Title: Equus caballus Butyrophilin subfamily 1 member A1-like (LOC100059994) [A0A3Q2HTG9]

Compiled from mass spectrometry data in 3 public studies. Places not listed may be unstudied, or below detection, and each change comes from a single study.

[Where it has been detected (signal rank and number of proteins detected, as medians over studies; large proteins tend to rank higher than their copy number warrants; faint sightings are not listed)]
• blood plasma	#56 of 130 (1 study)
• endometrium	#420 of 2000 (1 study)

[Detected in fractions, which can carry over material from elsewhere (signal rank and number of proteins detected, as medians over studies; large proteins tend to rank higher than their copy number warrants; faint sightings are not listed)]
• blood plasma, depleted of abundant proteins	#120 of 930 (1 study)